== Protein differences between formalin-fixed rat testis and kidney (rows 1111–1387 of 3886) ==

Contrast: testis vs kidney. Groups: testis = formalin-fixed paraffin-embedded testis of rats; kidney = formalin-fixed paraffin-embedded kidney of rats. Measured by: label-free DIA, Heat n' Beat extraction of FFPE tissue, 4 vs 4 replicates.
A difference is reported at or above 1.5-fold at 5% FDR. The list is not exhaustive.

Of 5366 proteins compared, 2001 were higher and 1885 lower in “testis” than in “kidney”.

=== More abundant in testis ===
Hyou1 (Hypoxia up-regulated protein 1)	4.4×, 4/4 agree
Myef2 (Myelin expression factor 2)	4.4×, 4/4 agree
Csnk1a1 (non-specific serine/threonine protein kinase)	4.4×, 4/4 agree
Pafah1b3 (Platelet-activating factor acetylhydrolase IB subunit alpha1)	4.4×, 4/4 agree
Ube2o ((E3-independent) E2 ubiquitin-conjugating enzyme)	4.3×, 4/4 agree
Ptges3 (Prostaglandin E synthase 3)	4.3×, 4/4 agree
Plxna1 (Plexin-A1)	4.3×, 4/4 agree
Rfc2 (Replication factor C subunit 2)	4.3×, 4/4 agree
Trmt1 (tRNA (guanine(26)-N(2))-dimethyltransferase)	4.3×, 4/4 agree
Fkbp10 (peptidylprolyl isomerase)	4.3×, 4/4 agree
Atxn2l (Ataxin 2-like)	4.3×, 4/4 agree
Sccpdh (Saccharopine dehydrogenase-like oxidoreductase)	4.3×, 4/4 agree
Nudc (Nuclear migration protein nudC)	4.3×, 4/4 agree
Erh (Enhancer of rudimentary homolog)	4.3×, 4/4 agree
Myl6bl1 (Myosin light chain 6B like 1)	4.3×, 4/4 agree
Sh3kbp1 (SH3 domain-containing kinase-binding protein 1)	4.3×, 4/4 agree
Sowahc (Sosondowah ankyrin repeat domain family member C)	4.3×, 4/4 agree
Glrx3 (Glutaredoxin-3)	4.3×, 4/4 agree
Espn (Espin)	4.3×, 4/4 agree
Rbm27 (RNA binding motif protein 27)	4.2×, 4/4 agree
Nudt9 (ADP-ribose pyrophosphatase, mitochondrial)	4.2×, 4/4 agree
Wdr77 (Methylosome protein WDR77)	4.2×, 4/4 agree
Psme4 (Proteasome activator complex subunit 4)	4.2×, 4/4 agree
Calm2 (Calmodulin 1)	4.2×, 4/4 agree
Top2a (DNA topoisomerase 2)	4.2×, 4/4 agree
Tbcel (Tubulin-specific chaperone cofactor E-like protein)	4.2×, 4/4 agree
Hnrnpa0 (Heterogeneous nuclear ribonucleoprotein A0)	4.2×, 4/4 agree
Ublcp1 (Ubiquitin-like domain-containing CTD phosphatase 1)	4.2×, 4/4 agree
Dhx32 (Putative pre-mRNA-splicing factor ATP-dependent RNA helicase DHX32)	4.2×, 4/4 agree
Ilf3 (Interleukin enhancer-binding factor 3)	4.2×, 4/4 agree
Hmgb2l2 (High mobility group protein B2)	4.2×, 4/4 agree
Myh11 (Myosin-10)	4.2×, 4/4 agree
Nckipsd (NCK interacting protein with SH3 domain)	4.2×, 4/4 agree
Appl2 (DCC-interacting protein 13-beta)	4.2×, 4/4 agree
Clu (Clusterin)	4.2×, 4/4 agree
Sympk (Symplekin scaffold protein)	4.2×, 4/4 agree
Kif3a (Kinesin-like protein)	4.2×, 4/4 agree
Akt2 (non-specific serine/threonine protein kinase)	4.1×, 4/4 agree
Gmps (GMP synthase [glutamine-hydrolyzing])	4.1×, 4/4 agree
ENSRNOG00000070657	4.1×, 4/4 agree
Tax1bp1 (Tax1-binding protein 1 homolog)	4.1×, 4/4 agree
Tsr1 (Pre-rRNA-processing protein TSR1 homolog)	4.1×, 4/4 agree
Plvap (Plasmalemma vesicle-associated protein)	4.1×, 4/4 agree
Gnao1 (Guanine nucleotide-binding protein G(o) subunit alpha)	4.1×, 4/4 agree
Rbm26	4.1×, 4/4 agree
Cdk2 (Cyclin-dependent kinase 2)	4.1×, 4/4 agree
Fth1	4.1×, 4/4 agree
Pcna (Proliferating cell nuclear antigen)	4×, 4/4 agree
Pde6d (Retinal rod rhodopsin-sensitive cGMP 3',5'-cyclic phosphodiesterase subunit delta)	4×, 4/4 agree
Calm1 (Calmodulin 1)	4×, 4/4 agree
Borcs5 (BLOC-1-related complex subunit 5)	4×, 4/4 agree
Ube2j1 (Ubiquitin-conjugating enzyme E2, J1)	4×, 4/4 agree
Tbca (Tubulin-specific chaperone A)	4×, 4/4 agree
Tpp2	4×, 4/4 agree
Mcm7	4×, 4/4 agree
Trip12 (E3 ubiquitin-protein ligase)	4×, 4/4 agree
Clgn (Calmegin)	4×, 4/4 agree
Rbm3 (RNA-binding protein 3)	4×, 4/4 agree
Ylpm1 (YLP motif-containing protein 1)	4×, 4/4 agree
Ppip5k2 (Inositol hexakisphosphate and diphosphoinositol-pentakisphosphate kinase)	4×, 4/4 agree
Papola (Poly(A) polymerase)	3.9×, 4/4 agree
Supt4h1 (SPT4 homolog, DSIF elongation factor subunit)	3.9×, 4/4 agree
Vps13a (Vacuolar protein sorting 13 homolog A)	3.9×, 4/4 agree
Slmap (Sarcolemmal membrane-associated protein)	3.9×, 4/4 agree
P4ha2 (procollagen-proline 4-dioxygenase)	3.9×, 4/4 agree
Acsl3 (Fatty acid CoA ligase Acsl3)	3.9×, 4/4 agree
Ubxn1 (UBX domain-containing protein 1)	3.9×, 4/4 agree
Ppa1	3.9×, 4/4 agree
Stk11 (Serine/threonine-protein kinase STK11)	3.9×, 4/4 agree
Amph (Amphiphysin)	3.9×, 4/4 agree
Mcrip1 (Mapk-regulated corepressor-interacting protein 1)	3.9×, 4/4 agree
Matr3 (Matrin-3)	3.9×, 4/4 agree
Dsp (Desmoplakin)	3.9×, 4/4 agree
Dnajc21 (DnaJ heat shock protein family (Hsp40) member C21)	3.9×, 4/4 agree
Kifc1 (Kinesin-like protein KIFC1)	3.9×, 4/4 agree
Cct4 (T-complex protein 1 subunit delta)	3.9×, 4/4 agree
Gfus (GDP-L-fucose synthase)	3.8×, 4/4 agree
Vars1 (Valine--tRNA ligase)	3.8×, 4/4 agree
Taf9 (Transcription initiation factor TFIID subunit 9)	3.8×, 4/4 agree
Chid1 (Chitinase domain-containing protein 1)	3.8×, 4/4 agree
Ccdc91 (Coiled-coil domain containing 91)	3.8×, 4/4 agree
Pctp (Phosphatidylcholine transfer protein)	3.8×, 4/4 agree
Dynll1 (Dynein light chain 1, cytoplasmic)	3.8×, 4/4 agree
H2ax	3.8×, 4/4 agree
Akap3 (A-kinase anchoring protein 3)	3.8×, 4/4 agree
Prpf18	3.8×, 4/4 agree
Pabpn1 (Polyadenylate-binding protein 2)	3.8×, 4/4 agree
Paip2 (Polyadenylate-binding protein-interacting protein 2)	3.8×, 4/4 agree
Cct5 (T-complex protein 1 subunit epsilon)	3.8×, 4/4 agree
Tcp1 (T-complex protein 1 subunit alpha)	3.8×, 4/4 agree
Mael (Protein maelstrom homolog)	3.8×, 4/4 agree
Usp7 (Ubiquitin carboxyl-terminal hydrolase 7)	3.8×, 4/4 agree
Cbx5 (Cbx5 protein)	3.7×, 4/4 agree

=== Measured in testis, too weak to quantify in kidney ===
Q6AYN3 (Uncharacterized protein C10orf62 homolog)	4/4 replicates
Cylc2 (Cylicin 2)	4/4 replicates
Tektl1 (Tektin-like protein 1)	4/4 replicates
Dnaaf8 (Dynein axonemal assembly factor 8)	4/4 replicates
S100b (Protein S100-B)	4/4 replicates
Marchf10 (Probable E3 ubiquitin-protein ligase MARCHF10)	4/4 replicates
Akr1b7 (Aldo-keto reductase family 1 member B7)	4/4 replicates
Cfap91 (Cilia- and flagella-associated protein 91)	4/4 replicates
H1-7 (Testis-specific H1 histone)	4/4 replicates
LOC120099304 (DMRT-like family C1c1)	4/4 replicates
Arid2 (AT-rich interactive domain-containing protein 2)	4/4 replicates
Dync1i1 (Cytoplasmic dynein 1 intermediate chain 1)	4/4 replicates
Defb24	4/4 replicates
Rfx2 (DNA-binding protein RFX2)	4/4 replicates
Snx33 (Sorting nexin)	4/4 replicates
Insl3 (Insulin-like 3)	4/4 replicates
Abhd3 (Phospholipase ABHD3)	4/4 replicates
Dnaaf19 (Coiled-coil domain containing 103)	4/4 replicates
Igf2bp1 (Insulin-like growth factor 2 mRNA-binding protein 1)	4/4 replicates
Golm2	4/4 replicates
Nsmce1 (Non-structural maintenance of chromosomes element 1 homolog)	4/4 replicates
Adam32 (ADAM metallopeptidase domain 32)	4/4 replicates
Ankrd49 (Ankrd49 protein)	4/4 replicates
Ubxn11 (UBX domain-containing protein 11)	4/4 replicates
Tex12 (Testis expressed 12)	4/4 replicates
Nup210l (Nucleoporin 210-like)	4/4 replicates
Tpgs1 (Tubulin polyglutamylase complex subunit 1)	4/4 replicates
Akap8l	4/4 replicates
Phospho2 (Pyridoxal phosphate phosphatase PHOSPHO2)	4/4 replicates
Zfp541 (Zinc finger protein 541)	4/4 replicates
Dydc1 (DPY30 domain containing 1)	4/4 replicates
Fam9b (Family with sequence similarity 9, member B)	4/4 replicates
Cluap1 (Clusterin-associated protein 1)	4/4 replicates
Efhc2 (EF-hand domain-containing family member C2)	4/4 replicates
Grb14 (Growth factor receptor-bound protein 14)	4/4 replicates
Usp28 (Ubiquitin carboxyl-terminal hydrolase 28)	4/4 replicates
Pias4 (E3 SUMO-protein ligase PIAS4)	4/4 replicates
Cfap70 (Cilia and flagella associated protein 70)	4/4 replicates
Satl1 (Spermidine/spermine N1-acetyl transferase-like 1)	4/4 replicates
Pwwp3a (PWWP domain-containing DNA repair factor 3A)	4/4 replicates
Srrm5 (Serine/arginine repetitive matrix 5)	4/4 replicates
ENSRNOG00000063487	4/4 replicates
Trip13 (Pachytene checkpoint protein 2 homolog)	4/4 replicates
Cd109 (CD109 antigen)	4/4 replicates
Kctd19 (Potassium channel tetramerization domain containing 19)	4/4 replicates
Spc24	4/4 replicates
FABP12 (Fatty acid-binding protein 12)	4/4 replicates
Tex55 (Testis expressed 55)	4/4 replicates
LOC100910852	4/4 replicates
Zfp629	4/4 replicates
Spata24 (Spermatogenesis-associated protein 24)	4/4 replicates
Prr33 (Proline rich 33)	4/4 replicates
Fthl17fl (Ferritin)	4/4 replicates
Nek1 (non-specific serine/threonine protein kinase)	4/4 replicates
Ift43 (Intraflagellar transport 43)	4/4 replicates
Fam9c	4/4 replicates
Trmt61a (tRNA (adenine(58)-N(1))-methyltransferase catalytic subunit TRMT61A)	4/4 replicates
Gpat2 (Glycerol-3-phosphate acyltransferase 2, mitochondrial)	4/4 replicates
Espl1 (separase)	4/4 replicates
Cd55 (CD55 molecule (Cromer blood group))	4/4 replicates
Cetn4 (Centrin 4)	4/4 replicates
Plekhh2 (Pleckstrin homology, MyTH4 and FERM domain containing H2)	4/4 replicates
AABR07038858.1	4/4 replicates
Msrb3	4/4 replicates
Dync2li1 (Cytoplasmic dynein 2 light intermediate chain 1)	4/4 replicates
C8h3orf62 (Ubiquitin carboxyl-terminal hydrolase)	4/4 replicates
Dnaaf3 (Dynein axonemal assembly factor 3)	4/4 replicates
Aqp7 (Aquaporin-7)	4/4 replicates
Catsperg (Cation channel sperm associated auxiliary subunit gamma)	4/4 replicates
Dnajb8 (DnaJ heat shock protein family (Hsp40) member B8)	4/4 replicates
Drc1 (Dynein regulatory complex protein 1)	4/4 replicates
Gsdma (Gasdermin A)	4/4 replicates
Ppp1r2-ps1	4/4 replicates
Traf3ip1 (TRAF3-interacting protein 1)	4/4 replicates
Tmem38b (Trimeric intracellular cation channel type B)	4/4 replicates
Ddi1 (Protein DDI1 homolog 1)	4/4 replicates
Ubqlnl (Ubiquilin-like protein)	4/4 replicates
Fam241a (Family with sequence similarity 241 member A)	4/4 replicates
Tmem191c (Transmembrane protein 191C)	4/4 replicates
Banf2	4/4 replicates
Fyn (Tyrosine-protein kinase Fyn)	4/4 replicates
Daw1 (Dynein assembly factor with WD repeats 1)	4/4 replicates
Wipf3 (WAS/WASL-interacting protein family member 3)	4/4 replicates
LOC687707	4/4 replicates
Igbp1b	4/4 replicates
Lrif1 (Ligand-dependent nuclear receptor-interacting factor 1)	4/4 replicates
Spmip4 (Sperm-associated microtubule inner protein 4)	4/4 replicates
LOC120099282 (Cysteine-rich perinuclear theca protein 1-like)	4/4 replicates
Cfap45 (Cilia- and flagella-associated protein 45)	4/4 replicates
Entr1 (Endosome-associated-trafficking regulator 1)	4/4 replicates
Asf1b	4/4 replicates
Klc3 (Kinesin light chain 3)	4/4 replicates

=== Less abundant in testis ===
Cox7a2l (Cytochrome c oxidase subunit 7A2-like, mitochondrial)	6.3×, 4/4 agree
Rig1 (RNA helicase)	6.3×, 3/3 agree
Entpd5 (Ectonucleoside triphosphate diphosphohydrolase 5)	6.3×, 4/4 agree
Ddah1 (N(G),N(G)-dimethylarginine dimethylaminohydrolase 1)	6.3×, 4/4 agree
Gtpbp3 (5-taurinomethyluridine-[tRNA] synthase subunit GTPB3, mitochondrial)	6.3×, 4/4 agree
Serpinf1	6.3×, 4/4 agree
Lmcd1 (LIM and cysteine-rich domains protein 1)	6.2×, 4/4 agree
Dpp7 (Dipeptidyl peptidase 2)	6.2×, 4/4 agree
Pck2 (phosphoenolpyruvate carboxykinase (GTP))	6.2×, 4/4 agree
Rasip1 (Ras-interacting protein 1)	6.2×, 4/4 agree
Tagln2 (Transgelin-2)	6.1×, 4/4 agree
Sdha (Succinate dehydrogenase [ubiquinone] flavoprotein subunit, mitochondrial)	6.1×, 4/4 agree
Aco1 (Aconitase 1)	6.1×, 4/4 agree
Dpyd (Dihydropyrimidine dehydrogenase [NADP(+)])	6.1×, 4/4 agree
RT1-Bb (Rano class II histocompatibility antigen, B-1 beta chain)	6.1×, 4/4 agree
Ndufa2	6.1×, 4/4 agree
Hmgcl (Hydroxymethylglutaryl-CoA lyase, mitochondrial)	6.1×, 4/4 agree
Mcee	6.1×, 4/4 agree
Mpc1 (Mitochondrial pyruvate carrier 1)	6.1×, 4/4 agree
Pdxk (Pyridoxal kinase)	6.1×, 4/4 agree
Hspd1 (60 kDa heat shock protein, mitochondrial)	6.1×, 4/4 agree
Ctsz (Cathepsin Z)	6.1×, 4/4 agree
Acad8 (Isobutyryl-CoA dehydrogenase, mitochondrial)	6×, 4/4 agree
Akr7a2 (Aflatoxin B1 aldehyde reductase member 2)	6×, 4/4 agree
Ndufa7 (NADH dehydrogenase [ubiquinone] 1 alpha subcomplex subunit 7)	6×, 4/4 agree
Aco2 (Aconitate hydratase, mitochondrial)	6×, 4/4 agree
Hyi (Putative hydroxypyruvate isomerase)	6×, 4/4 agree
Selenbp1 (Methanethiol oxidase)	6×, 4/4 agree
Phyh (Phytanoyl-CoA dioxygenase, peroxisomal)	6×, 4/4 agree
Atp5pf (ATP synthase peripheral stalk subunit F6, mitochondrial)	6×, 4/4 agree
Foxred1 (FAD-dependent oxidoreductase domain-containing protein 1)	5.9×, 3/3 agree
Lamb1 (Laminin subunit beta-1)	5.9×, 4/4 agree
AC110981.1 (glyceraldehyde-3-phosphate dehydrogenase (phosphorylating))	5.9×, 4/4 agree
Mmrn2 (Multimerin 2)	5.9×, 3/3 agree
Acsl1 (Long-chain-fatty-acid--CoA ligase 1)	5.9×, 4/4 agree
Ndufa6 (NADH dehydrogenase [ubiquinone] 1 alpha subcomplex subunit 6)	5.8×, 4/4 agree
Hspd1l1 (60 kDa heat shock protein, mitochondrial)	5.8×, 4/4 agree
Kgd4 (Alpha-ketoglutarate dehydrogenase subunit 4)	5.8×, 4/4 agree
Atp6v0d1 (V-type proton ATPase subunit)	5.8×, 4/4 agree
Ivd (Isovaleryl-CoA dehydrogenase, mitochondrial)	5.7×, 4/4 agree
Fhl2 (Four and a half LIM domains protein 2)	5.7×, 4/4 agree
Dglucy (D-glutamate cyclase)	5.7×, 4/4 agree
Ndufa3 (NADH dehydrogenase [ubiquinone] 1 alpha subcomplex subunit 3)	5.7×, 4/4 agree
Ndufs4 (NADH dehydrogenase [ubiquinone] iron-sulfur protein 4, mitochondrial)	5.6×, 4/4 agree
Mlycd (Malonyl-CoA decarboxylase, mitochondrial)	5.6×, 4/4 agree
Arsb (Arylsulfatase B)	5.6×, 4/4 agree
Arhgdib	5.6×, 4/4 agree
Letm1 (Mitochondrial proton/calcium exchanger protein)	5.6×, 4/4 agree
Dlg1 (Disks large homolog 1)	5.6×, 4/4 agree
Cd9 (CD9 antigen)	5.6×, 3/3 agree
Nnt	5.6×, 4/4 agree
Icam1 (Intercellular adhesion molecule 1)	5.6×, 3/3 agree
Atp5pd (ATP synthase peripheral stalk subunit d, mitochondrial)	5.6×, 4/4 agree
Ndufa8 (NADH dehydrogenase [ubiquinone] 1 alpha subcomplex subunit 8)	5.5×, 4/4 agree
Ndufb9 (NADH dehydrogenase [ubiquinone] 1 beta subcomplex subunit 9)	5.5×, 4/4 agree
Ctsb (Cathepsin B)	5.5×, 4/4 agree
Rdh16 (Retinol dehydrogenase 16)	5.5×, 4/4 agree
Akap2 (A-kinase anchor protein 2)	5.5×, 4/4 agree
Galnt2 (Polypeptide N-acetylgalactosaminyltransferase)	5.5×, 4/4 agree
Arg2 (Arginase)	5.5×, 3/3 agree
Ctsh (Pro-cathepsin H)	5.5×, 4/4 agree
Ndufs1	5.5×, 4/4 agree
Agrn (Agrin)	5.5×, 4/4 agree
Ndufb5 (NADH dehydrogenase [ubiquinone] 1 beta subcomplex subunit 5, mitochondrial)	5.5×, 4/4 agree
Ndufs6l1	5.5×, 4/4 agree
Atp5pb (ATP synthase peripheral stalk subunit b, mitochondrial)	5.4×, 4/4 agree
Ndufa9 (NADH dehydrogenase [ubiquinone] 1 alpha subcomplex subunit 9, mitochondrial)	5.4×, 4/4 agree
Csrp2 (Cysteine and glycine-rich protein 2)	5.4×, 4/4 agree
Sdhc (Succinate dehydrogenase cytochrome b560 subunit, mitochondrial)	5.3×, 4/4 agree
Cd81 (Tetraspanin)	5.3×, 3/3 agree
Atp6v1d (V-type proton ATPase subunit D)	5.3×, 4/4 agree
Myh14 (Myosin heavy chain 14)	5.3×, 4/4 agree
Ndufs7	5.3×, 4/4 agree
Grhpr (Glyoxylate reductase/hydroxypyruvate reductase)	5.3×, 4/4 agree
Patj (InaD-like protein)	5.3×, 3/3 agree
Ddx19a (RNA helicase)	5.3×, 4/4 agree
Galt (Galactose-1-phosphate uridylyltransferase)	5.3×, 4/4 agree
Atp5po (ATP synthase peripheral stalk subunit OSCP, mitochondrial)	5.3×, 4/4 agree
Atp5f1b (ATP synthase F(1) complex catalytic subunit beta, mitochondrial)	5.3×, 4/4 agree
Acss2 (Propionate--CoA ligase)	5.3×, 4/4 agree
Itih5 (Inter-alpha-trypsin inhibitor heavy chain 5)	5.3×, 4/4 agree
Flot1 (Flotillin-1)	5.2×, 4/4 agree
Capn1 (Calpain-1 catalytic subunit)	5.2×, 4/4 agree
Mt-atp8 (ATP synthase F(0) complex subunit 8)	5.2×, 4/4 agree
Klc4 (Kinesin light chain 4)	5.2×, 4/4 agree
Atp5f1e (ATP synthase F(1) complex subunit epsilon, mitochondrial)	5.2×, 4/4 agree
Myh9 (Myosin-9)	5.2×, 4/4 agree
Pnpo (Pyridoxine-5'-phosphate oxidase)	5.1×, 4/4 agree
Ndufs2 (NADH dehydrogenase [ubiquinone] iron-sulfur protein 2, mitochondrial)	5.1×, 4/4 agree
Col4a2 (Collagen type IV alpha 2 chain)	5.1×, 4/4 agree
Myo1c (Unconventional myosin-Ic)	5.1×, 4/4 agree
Agt (Angiotensinogen)	5.1×, 4/4 agree